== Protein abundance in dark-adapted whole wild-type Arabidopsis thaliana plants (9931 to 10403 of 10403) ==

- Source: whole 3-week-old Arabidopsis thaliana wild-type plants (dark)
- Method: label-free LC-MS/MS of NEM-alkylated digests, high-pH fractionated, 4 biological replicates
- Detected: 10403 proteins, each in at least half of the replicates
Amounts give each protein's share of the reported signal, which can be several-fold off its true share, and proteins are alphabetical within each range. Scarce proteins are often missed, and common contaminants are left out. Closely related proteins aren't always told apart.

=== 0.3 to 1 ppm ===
- Anthocyanidin 3-O-glucoside 2'''-O-xylosyltransferase (A3G2XYLT)
- Putative ABC transporter C family member 15 (ABCC15)
- Thermospermine synthase ACAULIS5 (ACL5)
- Endoplasmic reticulum oxidoreductin-1 (AERO1)
- Receptor-like serine/threonine-protein kinase ALE2 (ALE2)
- Dol-P-Man:Man(7)GlcNAc(2)-PP-Dol alpha-1,6-mannosyltransferase (ALG12)
- Probable DNA N(6)-methyladenine demethylase ALKBH1B (ALKBH1B)
- Rac-like GTP-binding protein ARAC3 (ARAC3)
- RBR-type E3 ubiquitin transferase (ARI5)
- RBR-type E3 ubiquitin transferase (ARI7)
- Probable E3 ubiquitin-protein ligase ARI8 (ARI8)
- ARID/BRIGHT AND ELM2 DNA-binding domain-containing protein (ARID1)
- Phenazine biosynthesis PhzC/PhzF protein (At1g03210)
- Delta-9 desaturase-like 4 protein (At1g06350)
- At1g08760
- Protein kinase superfamily protein (At1g09440)
- NAD(P)-binding Rossmann-fold superfamily protein (At1g09480)
- Organic solute transporter ostalpha protein (DUF300) (At1g11200)
- CAAX amino terminal protease family protein (At1g14270)
- Coatomer subunit zeta (At1g15370/F9L1_32)
- Tetratricopeptide repeat (TPR)-containing protein (At1g17680)
- Kinesin-like protein (At1g20060)
- Transducin/WD40 repeat-like superfamily protein (At1g20540)
- Cupredoxin superfamily protein (At1g21090)
- RNase H domain-containing protein (At1g24090)
- At1g30300 (At1g30300)
- tRNA-5-taurinomethyluridine 2-sulfurtransferase (At1g51310)
- BZIP protein, putative (At1g52320)
- At1g52870/F14G24_14 (At1g52870)
- Enolase (DUF1399) (At1g56230)
- DExH-box ATP-dependent RNA helicase DExH7, chloroplastic (At1g58060)
- Phosphatidylinositol 4-phosphate 5-kinase (At1g60890)
- Cyclin-like protein (At1g70620)
- At1g72940/F3N23_14 (At1g72940)
- Zinc ion binding protein (At1g74770)
- Major facilitator superfamily protein (At1g80530)
- ADP-glucose pyrophosphorylase family protein (At2g04650)
- BTB/POZ domain-containing protein At2g04740 (At2g04740)
- F-box and associated interaction domains-containing protein (At2g07140)
- ATP-binding protein (At2g07629)
- At2g15020 (At2g15020)
- AT2G17320 protein (At2g17320)
- G-type lectin S-receptor-like serine/threonine-protein kinase At2g19130 (At2g19130)
- Probable protein phosphatase 2C 22 (At2g25620)
- Zinc finger FYVE domain protein (At2g25730)
- N-acetylglucosaminylphosphatidylinositol deacetylase (At2g27340)
- Major facilitator superfamily protein (At2g32040)
- Transmembrane amino acid transporter family protein (At2g39130)
- DUF3754 family protein, putative (DUF3754) (At2g46915)
- Major facilitator superfamily protein (At3g01930)
- F-box protein At3g03040 (At3g03040)
- Branched-chain-amino-acid aminotransferase-like protein 1 (At3g05190)
- P-loop containing nucleoside triphosphate hydrolases superfamily protein (At3g10180)
- Cysteine/Histidine-rich C1 domain family protein (At3g11385)
- Transmembrane protein (At3g11880)
- S-adenosyl-L-methionine-dependent methyltransferases superfamily protein (At3g17365)
- Uncharacterized protein At3g19680 (At3g19680)
- Probable mitochondrial adenine nucleotide transporter BTL1 (At3g20240)
- Ankyrin repeat family protein (At3g24210)
- At2g45250 (At3g25120)
- Nucleotidylyl transferase superfamily protein (At3g27610)
- Kinase superfamily with octicosapeptide/Phox/Bem1p domain-containing protein (At3g46920)
- Thyroid adenoma-associated-like protein (AT3G55160)
- Cysteine protease (At3g59950)
- At4g01860 (At4g01860)
- BTB/POZ domain-containing protein (At4g08455)
- Putative 57 kDa heat shock protein (At4g16560)
- Long-chain-alcohol oxidase (At4g19380)
- Chaperone DnaJ-domain superfamily protein (At4g19590)
- Transducin/WD40 repeat-like superfamily protein (At4g21520)
- Organic solute transporter ostalpha protein (DUF300) (At4g21570)
- YCF49-like protein (At4g22830)
- Snurportin-1 (At4g24880)
- Protein preY, mitochondrial (At4g35905)
- Putative F-box/kelch-repeat protein At4g39756 (At4g39756)
- Pentatricopeptide repeat-containing protein At5g02860 (At5g02860)
- Arabidopsis thaliana genomic DNA, chromosome 5, P1 clone:MOK16 (At5g03110)
- Probable leucine-rich repeat receptor-like protein kinase At5g05160 (At5g05160)
- Probable methyltransferase PMT12 (At5g06050)
- Uncharacterized protein F13G24.210 (At5g08010)
- Transmembrane CLPTM1 family protein (At5g08500)
- Thiamin diphosphate-binding fold (THDP-binding) superfamily protein (At5g09300)
- Probable magnesium transporter NIPA9 (At5g11960)
- RING/U-box superfamily protein (At5g18760)
- TRAF-like family protein (At5g26280)
- Arogenate dehydrogenase (At5g34930)
- S-adenosyl-L-methionine-dependent methyltransferases superfamily protein (At5g38020)
- Translation factor GUF1 homolog, mitochondrial (At5g39900)
- Probable aminotransferase TAT2 (At5g53970)
- Exonuclease V, chloroplastic (At5g60370)
- Probable sphingolipid transporter spinster homolog 2 (At5g64500)
- Glycosyl hydrolase family 10 protein / carbohydrate-binding domain-containing protein (ATXYN2)
- Ankyrin repeat-containing protein BDA1 (BAD1)
- Serine/threonine-protein kinase BIK1 (BIK1)
- Probable boron transporter 3 (BOR3)
- Beta-D-xylosidase 3 (BXL3)
- E3 ubiquitin-protein ligase CHIP (CHIP)
- Chloride channel protein CLC-c (CLC-C)
- E3 ubiquitin-protein ligase COP1 (COP1)
- Cyclopropyl isomerase (CPI1)
- Cysteine-rich RLK (RECEPTOR-like protein kinase) 12 (CRK12)
- Cysteine-rich RLK (RECEPTOR-like protein kinase) 13 (CRK13)
- Amine oxidase [copper-containing] alpha 3, peroxisomal (CuAOalpha3)
- Amine oxidase [copper-containing] gamma 1 (CuAOgamma1)
- Probable carboxylesterase 11 (CXE11)
- Cytochrome P450 71B24 (CYP71B24)
- Cytochrome P450 like protein (CYP77B1)
- DA1-related protein 6 (DAR6)
- Digalactosyldiacylglycerol synthase 1, chloroplastic (DGD1)
- AGC (cAMP-dependent, cGMP-dependent and protein kinase C) kinase family protein (DL3215C)
- AT4G15010 protein (DL3547C)
- AT4g17070/dl4565c (DL4565C)
- Protein DAY-LENGTH-DEPENDENT DELAYED-GREENING 1, chloroplastic (DLDG1)
- Nucleoporin autopeptidase (DRAL)
- Protein DETOXIFICATION 21 (DTX21)
- 1-deoxy-D-xylulose-5-phosphate synthase (DXPS1)
- Embryo defective 2410 (EMB2410)
- DNA polymerase (EMBRYO)
- UDP-N-acetylglucosamine--dolichyl-phosphate N-acetylglucosaminephosphotransferase (F28O9.70)
- Protein YIP (F3C22_160)
- Fatty acyl-CoA reductase 1 (FAR1)
- ATPase family AAA domain-containing protein FIGL1 (FIGL1)
- Flavin-containing monooxygenase (FMO)
- Ent-kaur-16-ene synthase, chloroplastic (GA2)
- G-protein coupled receptor 1 (GCR1)
- Glutaredoxin-C11 (GRXC11)
- GPCR-type G protein 1 (GTG1)
- Holocarboxylase synthase 1 (HCS1)
- Histone deacetylase 2 (HDA2)
- Homeobox-leucine zipper protein HDG1 (HDG1)
- Homeodomain GLABROUS 2 (HDG2)
- RING/U-box superfamily protein (HRD1B)
- Protein HUA2-LIKE 3 (HULK3)
- Transcription factor jumonji (JmjC) domain-containing protein (IBM1)
- Protein IQ-DOMAIN 13 (IQD13)
- Probable serine/threonine protein kinase IRE (IRE)
- Lysine-specific demethylase JMJ13 (JMJ13)
- protein-serine/threonine phosphatase (KAPP)
- 3-ketoacyl-CoA synthase 11 (KCS11)
- Chlorophyll a-b binding protein 7, chloroplastic (LHCB7)
- Lysine histidine transporter 1 (LHT1)
- Transcription factor LRL3 (LRL3)
- WD repeat-containing protein LWD2 (LWD2)
- Serine/threonine-protein phosphatase 7 long form homolog (MAIL3)
- Mitochondrial substrate carrier family protein (MBAC1)
- HXXXD-type acyl-transferase family protein (MBD2.2)
- Surfeit locus protein 5 subunit 22 of Mediator complex (MED22B)
- Maltose excess protein 1, chloroplastic (MEX1)
- Transmembrane protein, putative (DUF594) (MFC19.15)
- DnaJ heat shock amino-terminal domain protein (MFH8.9)
- Basic helix-loop-helix (BHLH) DNA-binding superfamily protein (MIO24.8)
- Mitogen-activated protein kinase kinase 3 (MKK3)
- NAD(P)-binding Rossmann-fold superfamily protein (MPA22.7)
- Mitogen-activated protein kinase (MPK11)
- Mitogen-activated protein kinase 12 (MPK12)
- mitogen-activated protein kinase (MPK9)
- MraZ (MQD22.16)
- Sphingomyelin phosphodiesterase (MQL5.26)
- DNA mismatch repair protein MSH2 (MSH2)
- Mechanosensitive ion channel protein (MSL5)
- Kinesin-like protein (MTE17.24)
- Phosphatidylinositol-3-phosphatase myotubularin-2 (MTM2)
- Metal tolerance protein 1 (MTP1)
- At5g40080 (MUD12.5)
- Preprotein translocase Sec, Sec61-beta subunit protein (MUF9.9)
- Spectrin beta chain, brain (MWD9.25)
- Las1-like family protein (MXC9.18)
- Transcription factor MYC3 (MYC3)
- Probable amino-acid acetyltransferase NAGS1, chloroplastic (NAGS1)
- Probable amino-acid acetyltransferase NAGS2, chloroplastic (NAGS2)
- Nicotianamine synthase 2 (NAS2)
- NAD(P)H-quinone oxidoreductase subunit 2 A, chloroplastic (ndhB1)
- Nicotinamidase 1 (NIC1)
- Nicotinamide/nicotinic acid mononucleotide adenylyltransferase (NMNAT)
- Protein NRT1/ PTR FAMILY 2.11 (NPF2.11)
- No vein-like protein (NVL)
- At1g80890 (OEP92)
- Tetratricopeptide repeat (TPR)-like superfamily protein (OTP86)
- Phenylalanine ammonia-lyase 4 (PAL4)
- Nuclear poly(A) polymerase 4 (PAPS4)
- Proteasome subunit beta type-3-B (PBC2)
- Pentatricopeptide repeat-containing protein At4g25270, chloroplastic (PCMP-E53)
- Transducin family protein / WD-40 repeat family protein (PCN)
- PWWP domain-containing protein 6 (PDP6)
- Phragmoplastin interacting protein 1 (PHIP1)
- Phosphatidylinositol 4-kinase gamma 5 (PI4KG5)
- Probable aquaporin PIP2-5 (PIP2-5)
- Plant intracellular Ras-group-related LRR protein 5 (PIRL5)
- CDP-diacylglycerol--inositol 3-phosphatidyltransferase (PIS2)
- Phenolic glucoside malonyltransferase 2 (PMAT2)
- Pectinesterase 2 (PME2)
- Pectinesterase 31 (PME31)
- Protein PHLOEM PROTEIN 2-LIKE A10 (PP2A10)
- Polyprenol reductase (PPRD2)
- Ribose-phosphate pyrophosphokinase 2, chloroplastic (PRS2)
- Mitochondrial uncoupling protein 4 (PUMP4)
- Glycosyltransferase (RGXT3)
- DEAD-box ATP-dependent RNA helicase 31 (RH31)
- Protein ROOT INITIATION DEFECTIVE 3 (RID3)
- RHO guanyl-nucleotide exchange factor 3 (ROPGEF3)
- Protein RECOGNITION OF PERONOSPORA PARASITICA 7 (RPP7)
- Phosphoinositide phosphatase SAC4 (SAC4)
- Preprotein translocase subunit SCY2, chloroplastic (SCY2)
- Succinate dehydrogenase [ubiquinone] flavoprotein subunit 2, mitochondrial (SDH1-2)
- ARM repeat superfamily protein (SGR6)
- Zinc finger C-x8-C-x5-C-x3-H type family protein (SOP1)
- RING-type E3 ubiquitin transferase (SPL2)
- Squalene monooxygenase (SQE6)
- At1g11210 (T28P6.13)
- At3g60850 (T4C21_260)
- Transcription initiation factor TFIID subunit 1 (TAF1)
- Protein TIFY (TIFY7)
- Protein TRANSPORT INHIBITOR RESPONSE 1 (TIR1)
- Protein TORMOZ EMBRYO DEFECTIVE (TOZ)
- 3-dehydrosphinganine reductase (TSC10A)
- TPR repeat-containing thioredoxin TTL1 (TTL1)
- UDP-glycosyltransferase 72E1 (UGT72E1)
- Glycosyltransferase (UGT73B5)
- Glycosyltransferase (UGT74F1)
- Flavonol 3-O-glucosyltransferase UGT89B1 (UGT89B1)
- UDP-glycosyltransferase 90A1 (UGT90A1)
- Myosin-3 (VIII-A)
- Wall-associated receptor kinase 4 (WAK4)
- SCAR family protein (WAVE5)
- WPP domain-interacting protein 2 (WIP2)
- Xanthine dehydrogenase 1 (XDH1)
- Myosin-like protein XIG (XIG)
- Zinc finger CCCH domain-containing protein 48 (ZFWD1)
- ZIM-like 1 (ZML1)
- F19C14.4 protein (ZW18)

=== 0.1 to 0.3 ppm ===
- stearoyl-[acyl-carrier-protein] 9-desaturase (AAD3)
- 2-succinylbenzoate--CoA ligase, chloroplastic/peroxisomal (AAE14)
- p-glycoprotein 13 (ABCB13)
- ABC transporter G family member 19 (ABCG19)
- Protein ABCI12, chloroplastic (ABCI12)
- Actin-4 (ACT4)
- Aspartokinase 3, chloroplastic (AK3)
- L-aspartate oxidase, chloroplastic (AO)
- Auxin response factor 8 (ARF8)
- Actin-related protein 3 (ARP3)
- Putative two-component response regulator ARR21 (ARR21)
- Propionyl-CoA carboxylase (At1g01770)
- PB1 domain-containing protein tyrosine kinase (AT1G04700)
- At1g06730/F4H5_22 (At1g06730)
- Tropinone reductase homolog At1g07450 (At1g07450)
- Pentatricopeptide repeat-containing protein At1g11630, mitochondrial (At1g11630)
- Putative 12-oxophytodienoate reductase-like protein 2A (At1g17990)
- 3-oxo-5-alpha-steroid 4-dehydrogenase (DUF1295) (At1g18180)
- UPF0725 protein At1g23950 (At1g23950)
- UPF0725 protein At1g23960 (At1g23960)
- UPF0505 protein C16orf62 homolog (At1g50730)
- Lectin-like protein At1g53060 (At1g53060)
- Cullin family protein (At1g59790)
- Lung seven transmembrane receptor family protein (At1g61670)
- Restriction endonuclease, type II-like superfamily protein (At1g67660)
- NOSIC domain protein (At1g70400)
- Disease resistance protein (TIR-NBS-LRR class) family (At1g72860)
- F18B13.21 protein (At1g80130)
- Alpha/beta-Hydrolases superfamily protein (At2g05260)
- AAA-ATPase At2g18193 (At2g18193)
- Presenilin-like protein At2g29900 (At2g29900)
- Mitochondrial substrate carrier family protein (At2g30160)
- Uncharacterized protein At2g35736 (At2g35736)
- P-loop containing nucleoside triphosphate hydrolases superfamily protein (At2g36200)
- Transducin/WD40 repeat-like superfamily protein (At2g37670)
- PRC domain-containing protein (At2g38570)
- Growth-regulating factor (AT2G42040)
- Actin family protein (At2g42170)
- Sugar transporter ERD6-like 7 (At2g48020)
- Transmembrane emp24 domain-containing protein p24delta6 (At3g10780)
- RING/U-box superfamily protein (AT3G19895)
- Protein transport protein SEC23 (At3g23660)
- RNA-directed DNA polymerase (Reverse transcriptase)-related family protein (At3g24255)
- Plant/protein (At3g27770)
- GRAS family transcription factor (At3g46600)
- Cysteine--tRNA ligase 1, cytoplasmic (At3g56300)
- Uncharacterized protein AT4g01170 (At4g01170)
- Major facilitator superfamily protein (At4g04750)
- Hydroxyproline-rich glycoprotein family protein (At4g04980)
- Mannose-P-dolichol utilization defect 1 protein homolog 2 (At4g07390)
- Alpha/beta-Hydrolases superfamily protein (At4g15955)
- Putative glycerol-3-phosphate transporter 4 (At4g17550)
- Putative disease resistance protein At4g19050 (At4g19050)
- At4g25620 (At4g25620)
- DUF3741 domain-containing protein (At4g26415)
- Vesicle transport protein (At4g26550)
- Pyridine nucleotide-disulfide oxidoreductase family protein (At4g32360)
- Enhanced disease resistance-like protein (DUF1336) (At5g24990)
- Pentatricopeptide repeat-containing protein At5g47360 (At5g47360)
- Pentatricopeptide repeat-containing protein At5g48730, chloroplastic (At5g48730)
- Chaperone DnaJ-domain superfamily protein (At5g49580)
- Probable disease resistance protein At5g66910 (At5g66910)
- Protein CHROMATIN REMODELING 20 (ATRX)
- Amino acid transporter AVT6E (AVT6E)
- Serine/threonine-protein phosphatase 2A 55 kDa regulatory subunit B (B)
- Beta-carotene 3-hydroxylase 2, chloroplastic (BETA-OHASE 2)
- BTB/POZ and MATH domain-containing protein 4 (BPM4)
- Zinc finger (Ubiquitin-hydrolase) domain-containing protein (BRIZ1)
- Zinc finger (C3HC4-type RING finger) family protein (BRIZ2)
- BZIP transcription factor family protein (BZO2H1)
- Pyridoxal phosphate (PLP)-dependent transferases superfamily protein (C7A10.260)
- Callose synthase 11 (CALS11)
- Cationic amino acid transporter 8, vacuolar (CAT8)
- Cytochrome c biogenesis CcmF C-terminal-like mitochondrial protein (CCMFC)
- Phosphatidate cytidylyltransferase (CDS2)
- SNF7 family protein (CHMP7)
- Casein kinase 1-like protein 6 (CKL6)
- Chloride channel protein CLC-f (CLC-F)
- Acyl-CoA hydrolase 1 (CNTE1)
- Protein CONTINUOUS VASCULAR RING 1 (COV1)
- 2-oxoglutarate (2OG) and Fe(II)-dependent oxygenase superfamily protein (CP3)
- Polyketide cyclase/dehydrase and lipid transport superfamily protein (CP5)
- Calcium-dependent protein kinase 33 (CPK33)
- ADP-ribosyl cyclase/cyclic ADP-ribose hydrolase (CSA1)
- Glucomannan 4-beta-mannosyltransferase 2 (CSLA2)
- Probable xyloglucan glycosyltransferase 6 (CSLC6)
- Citrate synthase (CSY5)
- Carboxylesterase 20 (CXE20)
- Cytochrome P450, family 705, subfamily A, polypeptide 21 (CYP705A21)
- Cytochrome P450 81F1 (CYP81F1)
- DUF724 domain-containing protein 7-like (DUF8)
- Protein ENDOPLASMIC RETICULUM-ARRESTED PEN3 (EAP3)
- Pentatricopeptide repeat-containing protein At5g50280, chloroplastic (EMB1006)
- Embryo defective 1381 (emb1381)
- Actin cytoskeleton-regulatory complex pan-like protein (F11F12.2)
- Protein kinase superfamily protein (F17J16_160)
- 1-phosphatidylinositol-3-phosphate 5-kinase (FAB1A)
- Polycomb group protein FERTILIZATION-INDEPENDENT ENDOSPERM (FIE)
- Glutamate decarboxylase 1 (GAD1)
- Protein GRAVITROPIC IN THE LIGHT 1 (GIL1)
- Serine/threonine-protein kinase GRIK2 (GRIK2)
- Glutathione S-transferase U24 (GSTU24)
- Glucuronoxylan 4-O-methyltransferase 1 (GXM1)
- Type I inositol polyphosphate 5-phosphatase 13 (IP5P13)
- 3-ketoacyl-CoA synthase 16 (KCS16)
- Auxin transporter-like protein 1 (LAX1)
- Protein kinase family protein (LRK10L3)
- Protein LIGHT-DEPENDENT SHORT HYPOCOTYLS 1 (LSH1)
- Protein LIGHT-DEPENDENT SHORT HYPOCOTYLS 3 (LSH3)
- Target of rapamycin complex subunit LST8-1 (LST8-1)
- Transducin/WD40 repeat-like superfamily protein (MBK20.2)
- Vesicle transport protein (MDA7.6)
- ADP-ribosyl cyclase/cyclic ADP-ribose hydrolase (MDJ22.11)
- Tetratricopeptide repeat (TPR)-like superfamily protein (MEF7)
- Elongation factor G-1, mitochondrial (MEFG1)
- SEC12-like protein (MFB16.9)
- At5g48430 (MJE7.6)
- Mitogen-activated protein kinase kinase 6 (MKK6)
- Protein MEI2-like 4 (ML4)
- MLP-like protein 34 (MLP34)
- AT5G53050 protein (MNB8.11)
- DENN (AEX-3) domain-containing protein (MOK9.21)
- Protein MICRORCHIDIA 2 (MORC2)
- Alpha/beta-Hydrolases superfamily protein (MQL5.19)
- Transducin/WD40 repeat-like superfamily protein (MRA19.19)
- Mechanosensitive ion channel protein 4 (MSL4)
- Metal tolerance protein C4 (MTPC4)
- Myb-related protein 1 (MYR1)
- Nucleobase-ascorbate transporter 2 (NAT2)
- Sodium/hydrogen exchanger 1 (NHX1)
- Protein NRT1/ PTR FAMILY 1.2 (NPF1.2)
- Protein NRT1/ PTR FAMILY 4.6 (NPF4.6)
- Phototropic-responsive NPH3 family protein (NPY3)
- Nucleoside hydrolase 4 (NSH4)
- Calcium-dependent lipid-binding (CaLB domain) family protein (ntmc2T5.2)
- E3 ubiquitin-protein ligase ORTHRUS 1 (ORTH1)
- Hyperosmolality-gated Ca2+ permeable channel 1.2 (OSCA1.2)
- Phytochrome-associated protein phosphatase type 2C (PAPP2C)
- Poly [ADP-ribose] polymerase 1 (PARP1)
- Poly [ADP-ribose] polymerase (PARP2)
- Pentatricopeptide repeat-containing protein At3g18970 (PCMP-E93)
- Proline-rich receptor-like protein kinase PERK10 (PERK10)
- phospholipase D (PLDBETA1)
- Phospholipase D (PLDGAMMA3)
- Protein PHLOEM UNLOADING MODULATOR (PLM)
- Potassium transporter 2 (POT2)
- Serine/threonine-protein phosphatase PP2A-2 catalytic subunit (PP2A2)
- Serine/threonine-protein phosphatase PP2A-3 catalytic subunit (PP2A3)
- Protein arginine N-methyltransferase 1.6 (PRMT16)
- Abscisic acid receptor PYL5 (PYL5)
- Ras-related protein RABC2a (RABC2A)
- Ras-related protein RABH1c (RABH1C)
- PAS domain-containing protein tyrosine kinase family protein (RAF10)
- AP2/ERF and B3 domain-containing transcription repressor RAV2 (RAV2)
- Probable galactinol--sucrose galactosyltransferase 2 (RFS2)
- LRR receptor-like serine/threonine-protein kinase RGI1 (RGI1)
- Receptor kinase 1 (RK1)
- Receptor kinase 2 (RK2)
- Protein RADIALIS-like 2 (RL2)
- Receptor like protein 27 (RLP27)
- Protein REDUCED WALL ACETYLATION 2 (RWA2)
- Phosphatidylinositol-3-phosphatase SAC1 (SAC1)
- 3'(2'),5'-bisphosphate nucleotidase (SAL2)
- Subtilisin-like protease SBT4.5 (SBT4.5)
- Secretory carrier-associated membrane protein 1 (SCAMP1)
- Secretory carrier-associated membrane protein (SCAMP2)
- Phox (PX) domain-containing protein (SNX3)
- Protein STRICTOSIDINE SYNTHASE-LIKE 6 (SSL6)
- Probable glycosyltransferase STELLO2 (STL2)
- Sugar transport protein 13 (STP13)
- LRR and NB-ARC domains-containing disease resistance protein (SUMM2)
- Sucrose synthase 4 (SUS4)
- Histone-lysine N-methyltransferase, H3 lysine-9 specific SUVH1 (SUVH1)
- Histone-lysine N-methyltransferase family member SUVH9 (SUVH9)
- Salt-inducible zinc finger 1 (SZF1)
- At3g49890 (T16K5.240)
- 2-(3-amino-3-carboxypropyl)histidine synthase subunit 2 (T16L24.180)
- Mitochondrial import inner membrane translocase subunit TIM14-2 (TIM14-2)
- Avirulence induced gene (AIG1) family protein (TOC90)
- MYB transcription factor (TRFL7)
- Phosphoribulokinase / Uridine kinase family (TTM2)
- Tubulin gamma-2 chain (TUBG2)
- UDP-glycosyltransferase 73C2 (UGT73C2)
- UDP-glycosyltransferase 79B3 (UGT79B3)
- UDP-glycosyltransferase 85A5 (UGT85A5)
- Uridine/cytidine kinase UKL1, chloroplastic (UKL2)
- Leucine-rich repeat protein kinase family protein (VRLK1)
- Wall-associated receptor kinase-like 1 (WAKL1)
- Xanthine dehydrogenase 2 (XDH2)

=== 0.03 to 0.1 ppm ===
- Phospholipid-transporting ATPase 10 (ALA10)
- Probable polyamine transporter At1g31830 (At1g31830)
- Probable folate-biopterin transporter 7 (At1g64890)
- Transposase (At1g68845)
- Probable glucose-1-phosphate adenylyltransferase large subunit, chloroplastic (At2g21590)
- At3g05940 (At3g05940)
- AT3G26910 protein (At3g26910)
- P-loop containing nucleoside triphosphate hydrolases superfamily protein (At3g28600)
- Similarity to WD-containing protein (AT5G54200)
- U-box domain-containing protein kinase family protein (At5g61560)
- DNAJ heat shock family protein (ATJ1)
- Binding protein (BCHB)
- Bestrophin-like protein (BEST)
- Callose synthase 5 (CALS5)
- Protein DETOXIFICATION 29 (DTX29)
- Protein ENHANCED DOWNY MILDEW 2 (EDM2)
- Delta(14)-sterol reductase (FK)
- FBD, F-box and Leucine Rich Repeat domains containing protein (FOF2)
- Guanylate-binding family protein (GBPL1)
- GDP-fucose transporter 1 (GFT1)
- Gibberellin receptor GID1C (GID1C)
- Heat shock 70 kDa protein 8 (HSP70-8)
- Jacalin-related lectin 4 (JAL4)
- Kinesin-like protein KIN-14N (KIN14N)
- Katanin p80 WD40 repeat-containing subunit B1 homolog KTN80.3 (KTN80.3)
- Long chain base biosynthesis protein 2a (LCB2a)
- Maternal effect embryo arrest 22 (MEE22)
- DNA mismatch repair protein MutS, type 2 (MJP23.7)
- MADS-box family protein (MPL12.11)
- ADP-ribosyl cyclase/cyclic ADP-ribose hydrolase (MSI17.60)
- Eukaryotic translation initiation factor 4C (MXH1.2)
- Phototropic-responsive NPH3 family protein NPY1 (NPY1)
- Pectinesterase inhibitor 7 (PMEI7)
- DNA repair protein RAD50 (RAD50)
- Protein transport protein SEC23 E (SEC23E)
- Serine hydroxymethyltransferase 6 (SHM6)
- L-tryptophan--pyruvate aminotransferase 1 (TAA1)
- DNA topoisomerase 6 subunit A (TOP6A)
- B3 domain-containing protein At5g18000 (VERDANDI)

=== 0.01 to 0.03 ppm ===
- ABC-type xenobiotic transporter (ABCC7)
- Putative WEB family protein At4g17210 (At4g17210)
- Leucine-rich repeat protein kinase family protein (CLERK)
- Cyclic nucleotide-gated cation channel 4 (CNGC4)
- Xylan O-acetyltransferase 1 (ESK1)
- Regulator of Vps4 activity in the MVB pathway protein (ISTL7)
- Probable serine/threonine-protein kinase PBL7 (PBL7)
- SKP1/ASK-interacting protein 16 (SKIP16)
- VAMP-like protein YKT62 (YKT62)

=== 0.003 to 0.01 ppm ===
- Phosphopantothenate-cysteine ligase-like protein (At5g02080)
- Alpha/beta-Hydrolases superfamily protein (At5g37710)
- Lysophospholipid acyltransferase 2 (LPCAT2)
- DDT domain-containing protein PTM (PTM)

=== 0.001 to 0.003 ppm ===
- Myosin heavy chain-like protein (MEE13)
- Ethylene-responsive transcription factor RAP2-9 (RAP2-9)